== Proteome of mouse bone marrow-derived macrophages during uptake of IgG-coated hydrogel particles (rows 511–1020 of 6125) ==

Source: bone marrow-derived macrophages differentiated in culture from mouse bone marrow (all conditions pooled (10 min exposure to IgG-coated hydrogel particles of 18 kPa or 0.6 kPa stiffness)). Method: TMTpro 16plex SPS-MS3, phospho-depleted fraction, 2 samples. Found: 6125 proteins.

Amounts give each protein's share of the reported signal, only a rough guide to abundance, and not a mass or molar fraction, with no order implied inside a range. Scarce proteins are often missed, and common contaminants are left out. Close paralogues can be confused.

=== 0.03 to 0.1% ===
1300001I01Rik
9030624J02Rik
Abcc1
Abce1
Abcf1
Abhd12
Acaa1a
Acadvl
Acap2
Acat1
Acot9
Adprh
Adss
Agl
Agps
Ahnak2
Aifm1
Aimp1
Ak2
Ak3
Aldh9a1
Ankrd17
Anln
Anxa11
Anxa7
Ap1g1
Apeh
Arap1
Arfgef2
Arhgap17
Arhgdib
Arhgef1
Arhgef7
Arpc1b
Arpc5
Arrb2
Asap1
Asph
Ass1
Atg16l1
Atg7
Atp1a3
Atp2a3
Atp2b1
Atp5f1
Atp6v0a1
Atp6v0d1
Atp6v1e1
Atp6v1f
Atxn10
Atxn2l
BC006779
Bcas2
Bclaf1
Bicd2
Bin1
Blmh
Cab39
Camk1
Camk2d
Capg
Capza2
Cars1
Casp1
Ccdc93
Cd44
Cd84
Cdc37
Cdc5l
Cdk1
Cep170
Clic1
Colgalt1
Coro1a
Cpne3
Ctps1
Ctps2
Ctsa
Ctsz
Cttnbp2nl
Cul3
Cul5
Cux1
Cybb
Dars1
Ddb1
Ddost
Ddx17
Ddx19a
Ddx39
Ddx42
Ddx58
Ddx6
Dld
Dnaja1
Dnaja2
Dnajc3
Dnajc7
Dnmt3a
Dock11
Drg1
Dync1li1
Edc4
Efr3a
Eif2a
Eif2s1
Eif2s2
Eif2s3x
Eif3c
Eif3h
Eif3i
Eif5a
Ep300
Eps15
Ero1a
Erp44
Etfa
Ezr
Fabp5
Farsa
Fbl
Fen1
Fermt3
Fh
Fkbp15
Fkbp2
Fkbp5
Flot2
Fryl
Ftl1
Fyb1
Galnt2
Galnt7
Gbf1
Gcc2
Gclc
Gfpt1
Gk
Glod4
Gmps
Gnpda1
Golga3
Golga4
Gpd2
Grb2
Grn
Gsdmd
Gsr
Gtf2f2
Gtf2i
Gusb
Hars1
Hdac1
Hdgf
Hnrnpa3
Hnrnpf
Hnrnpll
Hnrnpr
Hnrnpul1
Icam1
Ide
Idh2
Idh3b
Ifih1
Ifit1
Ifit3
Igk
Ik
Ilf3
Ipo7
Irg1
Itgal
Itgav
Itsn1
Itsn2
Jak1
Kcnab2
Kif11
Kif15
Kif16b
Klc1
Lamp1
Letm1
Lig1
Lmnb2
Lrpap1
Lrrc47
Lrrc59
Ltn1
Lyn
Map2k1
Mapk1
Mars1
Matr3
Mcm4
Mcm7
Mdn1
Mfge8
Mia3
Mlec
Mllt4
Msh6
Mtdh
Myo18a
Naa25
Nap1l4
Napa
Napg
Nasp
Ncapd2
Ncapg
Ncbp1
Ndufs1
Nek7
Nisch
Nln
Nmt1
Nono
Nop56
Nop58
Npepps
Nploc4
Nsfl1c
Nt5c3a
Nudc
Nup107
Nup153
Nup155
Nup214
Ogdh
Opa1
Osbp
OTTMUSWSBG00059279
Oxct1
P4ha1
Pald1
Park7
Parp9
Pdxdc1
Pfkl
Pgm2
Phb1
Phb2
Pi4ka
Picalm
Pin1
Pip4k2b
Pitpna
Pitrm1
Pkn1
Plaa
Plau
Plin3
Pls3
Pnn
Ppfibp1
Ppid
Ppm1g
Ppp1cc
Ppp1r21
Ppp3ca
Ppp5c
Prdx5
Prex1
Prkar1a
Prmt1
Prp4k
Prpf19
Prpf31
Prpf40a
Prpf6
Psma1
Psma4
Psma6
Psma7
Psmc4
Psmc6
Psmd12
Psmd14
Psmd6
Ptgr1
Pycard
Rab2a
Rabgap1
Rad23b
Rad50
Rai14
Ran
Rasa3
Rbbp7
Rbm14
Rcc1
Rnf20
Rnpep
Rock2
Rpl10
Rpl10a
Rpl18a
Rpl19
Rpl23a
Rpl35a
Rpl7
Rpl7a
Rps10
Rps15a
Rps16-ps2
Rps17
Rps2
Rps5
Rpsa
Rragc
Rrp12
Ruvbl1
Ruvbl2
Sacm1l
Sae1
Safb
Samd9l
Sars
Scfd1
Scpep1
Sec16a
Sel1l
Set
Sf3a1
Sf3a3
Sfpq
Sgta
Sh3bp1
Sh3pxd2b
Shmt2
Slfn5
Smek1
Snx1
Sod1
Son
Spag9
Specc1
Sptlc2
Sqstm1
Srp68
Srp72
Srpra
Srrt
Ssrp1
St13
Stam2
Stk4
Strap
Stxbp2
Stxbp3
Supt5h
Syk
Synj1
Taf15
Tbc1d15
Tbcd
Tcof1
Themis2
Tlr13
Tmem214
Tmod3
Tmx3
Tor1aip1
Tpm4
Tpt1
Trappc11
Tsg101
Twf1
Twf2
Txndc5
Ube2n
Usp15
Utrn
Vac14
Vat1
Vdac1
Vps29
Vps33a
Vps50
Vrk1
Wars
Washc4
Wdr81
Xpnpep1
Xpo5
Xpot
Zc3hav1
Znfx1
Zzef1

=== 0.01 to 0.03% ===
Aak1
Abi1
Acadl
Adnp
Adsl
Ahcyl2
Api5
App
Atl3
Atp1b3
Blvrb
Btaf1
C3
C4b
Capn1
Ccar1
Cd180
Cdc42bpb
Cmpk2
Cnp
Cops2
Cpsf3
Csk
Ddi2
Ddx23
Dhx58
Diap2
Dnajb11
Dnm1l
Dtx3l
Eif3g
Eif4a3
Eif4b
Elp1
Erbb2ip
Ewsr1
Exoc4
Exoc8
Fdps
Fxr1
Galk2
Gga3
Git2
Gnl3
Got2
Grpel1
Hectd1
Hnrnpd
Hnrnph1
Impa1
Lap3
Lgals3bp
Lgmn
Lonp1
Lpxn
Lsp1
Man2b1
Map1s
Mapk14
Mical1
Morc3
Mrto4
Msr1
Mta2
Mtmr6
Myl6
Naca
Nek9
Nfkb1
Nup133
Oas1a
Pds5b
Pld4
Plod1
Plxna1
Pmpca
Ppp1r12a
Ppp1r7
Ppp6r3
Ptpn1
Rab11b
Rcc2
Ripk1
Rnmt
Rpl23
Rpl5
Rpl9
Rps11
Rps6ka1
Rps8
Rsu1
Sash1
Sept7
Setd3
Sin3a
Sirpa
Sltm
Soat1
Stat2
Stk10
Strn
Suclg1
Sugt1
Tardbp
Tes
Thoc2
Tlr2
Tmed10
Trap1
Tsn
Tubb4b
Ubtf
Usp24
Vbp1
Vdac3
Vps26a
Vps4b
Wdr43
Xrn2
Ywhaq